Title: Basp1 (Brain acid soluble protein 1) in Mus musculus (entries 1 to 250 of 501)

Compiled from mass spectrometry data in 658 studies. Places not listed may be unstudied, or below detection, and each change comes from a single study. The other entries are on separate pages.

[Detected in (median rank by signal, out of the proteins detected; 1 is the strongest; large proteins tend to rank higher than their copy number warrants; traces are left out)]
cultured hippocampal neurons  rank 8 of 4400 (1 study)
motor cortex  rank 9 of 2100 (1 study)
mast cells  rank 26 of 6600 (1 study)
cultured microglia  rank 45 of 7000 (1 study)
peritoneal mast cells  rank 38 of 4700 (1 study)
podocytes  rank 53 of 7400 (1 study)
prefrontal cortex  rank 47 of 5600 (4 studies, 14 to 290)
embryo head  rank 54 of 7400 (1 study)
pancreatic cancer organoids  rank 46 of 5100 (1 study)
mixed forebrain culture  rank 47 of 3300 (1 study)
embryonic cerebral cortex  rank 65 of 6200 (2 studies, 35 to 95)
ventral tegmental area  rank 52 of 3200 (1 study)
neural retina  rank 75 of 6200 (2 studies, 57 to 93)
nucleus accumbens  rank 42 of 1700 (4 studies, 16 to 470)
inhibitory forebrain neurons  rank 64 of 3800 (1 study)
caudate putamen  rank 40 of 1500 (1 study)
brainstem  rank 74 of 5000 (2 studies, 45 to 100)
brain  rank 71 of 4400 (47 studies, middle half 42 to 120)
medial forebrain bundle  rank 42 of 1500 (1 study)
hippocampus  rank 72 of 4000 (50 studies, middle half 36 to 140)
thalamus  rank 82 of 5200 (2 studies, 39 to 120)
striatum  rank 78 of 4700 (11 studies, middle half 31 to 180)
circle of Willis  rank 72 of 4000 (1 study)
corpus callosum  rank 86 of 5100 (2 studies, 43 to 130)
KP-1 cells  rank 74 of 3600 (1 study)
forebrain  rank 86 of 4700 (2 studies, 24 to 150)
cerebral cortex  rank 90 of 4400 (16 studies, middle half 28 to 150)
hypothalamus  rank 85 of 3900 (9 studies, middle half 35 to 110)
BV-2 cells  rank 110 of 6000 (5 studies, 42 to 400)
cortico-hippocampal neurons  rank 97 of 3800 (1 study)
microglia  rank 120 of 6000 (9 studies, middle half 78 to 410)
ventral mesencephalon  rank 63 of 1500 (1 study)
mammary xenograft tumor (Homo sapiens with Mus musculus)  rank 150 of 8100 (1 study)
J774A.1 cells  rank 140 of 5900 (1 study)
hippocampal CA pyramidal cell layer  rank 120 of 3800 (1 study)
renal proximal tubule cells  rank 92 of 2000 (1 study)
suprachiasmatic nucleus  rank 79 of 1500 (1 study)
brain interstitial fluid  rank 47 of 510 (1 study)
cortex  rank 110 of 2500 (5 studies, 2 to 220)
dentate gyrus granule cell layer  rank 130 of 3700 (1 study)
Pfa1 cells  rank 140 of 4100 (1 study)
splenic red pulp macrophages  rank 180 of 6400 (1 study)
lens fiber cells  rank 110 of 2300 (1 study)
Neuro-2a cells  rank 170 of 5200 (4 studies, 64 to 240)
iKras PDAC cells  rank 180 of 5100 (1 study)
cortical neurons  rank 180 of 4900 (9 studies, middle half 22 to 240)
skin fibroblasts  rank 190 of 5400 (1 study)
neuroblastoma tumor  rank 240 of 8200 (2 studies, 180 to 290)
KPK cells  rank 170 of 3700 (1 study)
cerebral microvessels  rank 140 of 2300 (1 study)
bone marrow-derived dendritic cells  rank 160 of 2900 (2 studies, 100 to 230)
bone marrow-derived macrophages (Mus musculus with Mycobacterium avium)  rank 150 of 2100 (1 study)
AML12 cells  rank 250 of 5800 (2 studies, 180 to 330)
retina  rank 190 of 3000 (16 studies, middle half 84 to 470)
tenocytes  rank 280 of 6200 (1 study)
cortical cultures (Mus musculus with Human alphaherpesvirus 1)  rank 230 of 4100 (1 study)
cortical neurons (Mus musculus with West Nile virus)  rank 260 of 4800 (1 study)
kidney medullary cells  rank 250 of 4200 (1 study)
medial prefrontal cortex  rank 200 of 2400 (1 study)
spinal cord  rank 260 of 3300 (6 studies, 39 to 570)
hippocampal graft (Homo sapiens with Mus musculus)  rank 390 of 7600 (1 study)
bone marrow-derived dendritic cells (Mus musculus with Murine coronavirus)  rank 230 of 2600 (1 study)
pulmonary artery smooth muscle cells  rank 220 of 2200 (1 study)
Purkinje cells  rank 260 of 2600 (1 study)
MEF cells  rank 360 of 5100 (1 study)
RIL-175 cells  rank 220 of 1900 (1 study)
cortical cultures  rank 260 of 2700 (2 studies, 220 to 300)
IMG microglial cells  rank 440 of 7700 (2 studies, 440 to 450)
lymph node fibroblastic reticular cells  rank 270 of 2800 (1 study)
mIMCD-3 cells  rank 370 of 5100 (2 studies, 250 to 490)
bone marrow-derived macrophages  rank 350 of 3600 (13 studies, middle half 220 to 560)
macrophages  rank 440 of 5500 (2 studies, 110 to 770)
dorsal root ganglion  rank 550 of 7900 (3 studies, 540 to 640)
astrocytes  rank 540 of 6800 (2 studies, 400 to 680)
lens  rank 360 of 3100 (2 studies, 180 to 540)
spinal cord macrophages  rank 600 of 8400 (1 study)
testis  rank 460 of 4800 (10 studies, middle half 230 to 760)
cerebrospinal fluid  rank 220 of 1100 (7 studies, 170 to 350)
dentate gyrus  rank 430 of 3800 (2 studies, 16 to 840)
embryonic fibroblasts  rank 510 of 5100 (24 studies, middle half 220 to 910)
kidney abscess (Mus musculus with Staphylococcus aureus)  rank 340 of 2100 (1 study)
small intestine  rank 550 of 5200 (1 study)
MutuDC cells  rank 610 of 6400 (1 study)
gonadal white adipocytes  rank 670 of 7600 (1 study)
NIH-3T3 cells  rank 520 of 4600 (8 studies, middle half 400 to 850)
cerebellum  rank 450 of 3400 (13 studies, middle half 380 to 820)
pericytes  rank 560 of 5000 (1 study)
spinal cord stem cell cultures  rank 560 of 4900 (1 study)
neocortex  rank 580 of 5100 (1 study)
liver-recruited macrophages  rank 550 of 4600 (1 study)
trachea  rank 300 of 1300 (1 study)
cortical GFP-negative cells  rank 520 of 3900 (2 studies, 240 to 810)
small cell lung cancer cells  rank 660 of 5700 (1 study)
spinal cord neural stem cells  rank 660 of 5400 (1 study)
MPC3 cells  rank 460 of 2500 (1 study)
cortical projection neurons  rank 350 of 1400 (1 study)
sperm  rank 610 of 4200 (3 studies, 330 to 1000)
immortalized bone marrow-derived macrophages  rank 590 of 3900 (4 studies, 420 to 690)
J774A.1 cells (Mus musculus with Mycobacterium smegmatis)  rank 190 of 390 (1 study)
neural progenitor cells  rank 660 of 4600 (2 studies, 420 to 910)
GT1-7 cells  rank 590 of 3700 (1 study)
mammary tumor cells  rank 510 of 2700 (1 study)
olfactory bulb  rank 610 of 3600 (3 studies, 71 to 920)
CLU177 cells  rank 650 of 4100 (1 study)
neural stem cells  rank 620 of 3600 (4 studies, 120 to 940)
osteoclasts  rank 640 of 3400 (1 study)
large intestine  rank 980 of 7300 (1 study)
bronchoalveolar lavage fluid  rank 510 of 1900 (2 studies, 380 to 640)
tail tendon  rank 570 of 2300 (1 study)
C2C12 myoblasts  rank 500 of 1700 (1 study)
RAW264.7 cells  rank 850 of 4900 (5 studies, 35 to 2900)
frontal cortex  rank 800 of 4200 (3 studies, 1 to 880)
abscess interface (Mus musculus with Staphylococcus aureus)  rank 580 of 2200 (1 study)
head  rank 980 of 5800 (1 study)
sciatic nerve  rank 960 of 5500 (6 studies, 560 to 2900)
lung neutrophils  rank 840 of 4200 (1 study)
skin  rank 970 of 5500 (2 studies, 630 to 1300)
hematopoietic stem cells  rank 530 of 1500 (3 studies, 400 to 600)
cytotoxic T cells  rank 1100 of 6600 (5 studies, 570 to 1500)
C2C12 myotubes  rank 830 of 3800 (3 studies, 120 to 1700)
diaphragm  rank 1100 of 6100 (1 study)
somites  rank 1200 of 7500 (1 study)
cardiac outflow tract  rank 1100 of 6200 (1 study)
intestine  rank 1200 of 7600 (3 studies, 1200 to 2100)
3T3-L1 adipocytes  rank 760 of 3000 (1 study)
gonadal adipose tissue  rank 1100 of 6400 (1 study)
round spermatids  rank 1000 of 5200 (1 study)
fibroblasts  rank 1100 of 6400 (2 studies, 680 to 1600)
posterior presomitic mesoderm  rank 1200 of 7400 (1 study)
back skin  rank 850 of 3600 (1 study)
glomeruli  rank 1400 of 9700 (1 study)
aortic arch  rank 600 of 1700 (1 study)
C2C12 cells  rank 1100 of 6100 (2 studies, 340 to 1900)
prostate  rank 820 of 3100 (2 studies, 560 to 1100)
pancreatic islets  rank 1100 of 5500 (3 studies, 980 to 1800)
brain endothelial cells  rank 1000 of 4900 (4 studies, 870 to 1500)
preosteoclasts  rank 1100 of 5600 (1 study)
stomach  rank 1300 of 7700 (3 studies, 860 to 2600)
cochlea  rank 560 of 1300 (1 study)
lung fibroblasts  rank 1300 of 7100 (1 study)
Th2 cells  rank 1400 of 7200 (2 studies, 1000 to 1700)
embryonic stem cells  rank 1100 of 5000 (21 studies, middle half 850 to 2300)
anterior presomitic mesoderm  rank 1400 of 7500 (1 study)
Hoxb8-derived macrophages  rank 1200 of 5100 (2 studies, 380 to 2000)
epididymal white adipose tissue  rank 1200 of 4800 (3 studies, 420 to 5000)
monocytic MDSCs  rank 770 of 1900 (1 study)
reprogrammed hepatocytes  rank 1100 of 3800 (1 study)
pancreatic epithelial cells  rank 1300 of 5400 (1 study)
cortical astrocytes  rank 1100 of 3900 (2 studies, 480 to 1800)
spleen  rank 1600 of 7500 (9 studies, middle half 1400 to 2200)
blood plasma  rank 910 of 2400 (1 study)
hippocampal neurons  rank 1600 of 7300 (2 studies, 43 to 3200)
lung adenocarcinoma cells  rank 1400 of 5500 (1 study)
cecum  rank 1200 of 4200 (1 study)
tendon  rank 1200 of 3600 (1 study)
subcutaneous white adipose tissue  rank 1500 of 6100 (3 studies, 1000 to 3200)
hippocampal slice culture  rank 810 of 1800 (1 study)
N9 microglia  rank 1600 of 6300 (1 study)
ascites  rank 770 of 1500 (2 studies, 590 to 940)
calvarial osteoblasts  rank 1500 of 4800 (1 study)
forebrain excitatory neurons  rank 1500 of 4700 (1 study)
colon epithelial cells  rank 1700 of 5800 (2 studies, 300 to 3000)
granulosa cells  rank 1300 of 3200 (1 study)
muscle satellite cells  rank 1200 of 2700 (1 study)
T cells  rank 1800 of 6800 (2 studies, 850 to 2800)
lung  rank 1800 of 6600 (11 studies, middle half 1400 to 3100)
colon  rank 1900 of 7500 (5 studies, 1200 to 2100)
peripheral nerve  rank 1200 of 2900 (1 study)
lung tumor  rank 1600 of 5000 (2 studies, 340 to 2900)
peritoneal exudate cells  rank 1600 of 4700 (1 study)
muscle-tendon junction  rank 1400 of 3400 (1 study)
kidney glomerulus  rank 2200 of 8800 (1 study)
alveolar type 2 cells  rank 1500 of 3700 (1 study)
hematopoietic progenitor cells  rank 2000 of 6600 (1 study)
embryo  rank 1800 of 5400 (2 studies, 1100 to 2600)
jejunum  rank 2100 of 6700 (2 studies, 1800 to 2400)
liver sinusoidal endothelial cells  rank 2000 of 6500 (1 study)
primary myoblasts  rank 1800 of 5000 (2 studies, 550 to 3100)
mesangial cells  rank 1500 of 3500 (1 study)
activated splenocytes  rank 1900 of 5000 (1 study)
natural killer cells  rank 1800 of 4600 (2 studies, 1400 to 2100)
synovial fluid  rank 1200 of 2000 (1 study)
glomerulus  rank 1700 of 4200 (3 studies, 1200 to 2300)
alveolar macrophages  rank 1700 of 4000 (1 study)
primary neurons  rank 1900 of 5000 (2 studies, 17 to 3800)
blood progenitor cells  rank 2500 of 8300 (1 study)
sublingual gland  rank 1700 of 3900 (1 study)
lung tumor-derived cells  rank 1200 of 1800 (1 study)
muscle stem cells  rank 2200 of 5900 (2 studies, 970 to 3400)
blastocyst  rank 1900 of 4300 (2 studies, 1400 to 2400)
kidney  rank 2400 of 6700 (6 studies, 630 to 4400)
preMegE bone marrow progenitors  rank 1900 of 4200 (1 study)
gastruloids  rank 2100 of 5000 (1 study)
Th17 cells  rank 2000 of 4600 (2 studies, 1200 to 2900)
skeletal muscle  rank 1900 of 3800 (5 studies, 1100 to 3400)
Pfa1 embryonic fibroblasts  rank 1600 of 2800 (1 study)
activated T cells  rank 1500 of 2300 (1 study)
midbrain  rank 2300 of 5100 (1 study)
hepatocytes  rank 2600 of 6600 (3 studies, 1800 to 3400)
CGR8 cells  rank 2500 of 6000 (1 study)
submandibular gland  rank 2000 of 3900 (1 study)
forepaw  rank 1900 of 3500 (1 study)
intestinal epithelial cells  rank 2900 of 7300 (1 study)
heart left ventricle  rank 1800 of 2900 (1 study)
intestinal organoids  rank 2300 of 4600 (1 study)
right atrium  rank 2600 of 5500 (1 study)
left atrium  rank 2600 of 5500 (1 study)
lineage-negative bone marrow cells  rank 2300 of 4000 (1 study)
pancreatic ductal adenocarcinoma xenograft (Homo sapiens with Mus musculus)  rank 1900 of 2800 (1 study)
full-grown oocytes  rank 2100 of 3400 (1 study)
lymph node T cells  rank 3100 of 7000 (1 study)
CD8+ T cells  rank 3100 of 6800 (9 studies, middle half 1200 to 3400)
MIN6 cells  rank 3500 of 8300 (1 study)
spleen T cells  rank 2200 of 3300 (1 study)
liver  rank 3100 of 6200 (27 studies, middle half 2500 to 3700)
muscle  rank 2400 of 3500 (1 study)
bone marrow  rank 3600 of 7600 (2 studies, 2200 to 5100)
ileum  rank 3300 of 6100 (1 study)
visceral adipose tissue  rank 3400 of 6300 (2 studies, 2000 to 4800)
aorta  rank 3100 of 4800 (1 study)
retinal progenitor cells  rank 3100 of 4700 (1 study)
proximal colon  rank 3400 of 5900 (1 study)
heart  rank 3100 of 4800 (5 studies, 700 to 4100)
γδT17 cells  rank 3500 of 6100 (1 study)
gastric epithelial cells  rank 3000 of 4400 (1 study)
preCFU-E bone marrow progenitors  rank 3100 of 4400 (1 study)
brown adipose tissue  rank 3200 of 4700 (5 studies, 1200 to 5500)
soleus muscle  rank 3300 of 4800 (1 study)
NSC-34 cells  rank 3900 of 6300 (1 study)
immortalized macrophages  rank 3400 of 4900 (1 study)
distal colon  rank 3900 of 6000 (1 study)
peritoneal macrophages  rank 4100 of 6800 (1 study)
mini-oocytes  rank 3900 of 6000 (1 study)
B cells  rank 4300 of 7000 (2 studies, 4000 to 4500)
kidney tubules  rank 3800 of 5600 (1 study)
CD4+ T cells  rank 4300 of 7100 (5 studies, 1700 to 5000)
colon epithelium (Mus musculus with Citrobacter rodentium)  rank 4100 of 6300 (1 study)
pluripotent stem cells  rank 4700 of 7000 (1 study)
thoracic aorta  rank 5100 of 7900 (1 study)
subcutaneous adipose tissue  rank 5900 of 8700 (1 study)

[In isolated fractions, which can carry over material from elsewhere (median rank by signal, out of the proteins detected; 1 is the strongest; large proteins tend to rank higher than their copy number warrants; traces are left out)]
cortical neuron neurites, neurites  rank 3 of 4500 (1 study)
cortical neuron soma, soma  rank 4 of 5800 (1 study)
prefrontal cortex, synaptic membranes  rank 13 of 3100 (1 study)
hippocampus, synaptic membranes  rank 13 of 2900 (1 study)
dental epithelium, nucleus  rank 19 of 2000 (1 study)
inferior colliculus, synaptosome-enriched P2 fraction  rank 32 of 4700 (1 study)
striatum, crude synaptosomes  rank 14 of 830 (1 study)
frontal cortex, synaptosomes  rank 32 of 3000 (1 study)
mast cells, secretome  rank 13 of 340 (1 study)
synaptosomes  rank 40 of 3000 (1 study)